**ABI1 (Abl interactor 1), Sus scrofa**

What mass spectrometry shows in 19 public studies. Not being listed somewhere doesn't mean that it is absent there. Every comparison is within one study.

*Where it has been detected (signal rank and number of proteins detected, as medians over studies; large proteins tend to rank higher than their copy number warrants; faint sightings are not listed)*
- lung	no. 810 of 4600 (1 study)
- pancreatic ductal organoids	no. 1500 of 8300 (1 study)
- anterior pituitary cells	no. 1400 of 6400 (1 study)
- IPEC-J2 cells (Sus scrofa with Salmonella enterica)	no. 810 of 2100 (1 study)
- lung lower lobe	no. 1100 of 3200 (1 study)
- pancreas	no. 1600 of 6500 (2 studies, 1600 to 1700)
- lung upper lobe	no. 1100 of 2900 (1 study)
- cerebral cortex	no. 1400 of 4600 (1 study)
- caudate nucleus	no. 1600 of 5100 (1 study)
- liver	no. 1800 of 5600 (1 study)
- longissimus dorsi muscle	no. 1700 of 5100 (1 study)
- IPEC-J2 cells	no. 1100 of 2000 (1 study)
- lung	no. 1700 of 4200 (2 studies, 1300 to 2000)
- airway leukocytes	no. 1300 of 2400 (1 study)
- pituitary gland	no. 2200 of 6400 (1 study)
- peripheral blood mononuclear cells	no. 1700 of 2800 (1 study)
- endometrium	no. 2300 of 5100 (1 study)
- distal colon	no. 2200 of 3200 (1 study)

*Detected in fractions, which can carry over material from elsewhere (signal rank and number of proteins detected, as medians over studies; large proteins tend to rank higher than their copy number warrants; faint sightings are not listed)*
- seminal plasma, extracellular vesicles	no. 380 of 1700 (3 studies, 240 to 490)

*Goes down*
- longissimus dorsi muscle of large-body Lijiang pigs | 6 months vs 0 months old, large-body Lijiang pigs | 1.7-fold (n=3)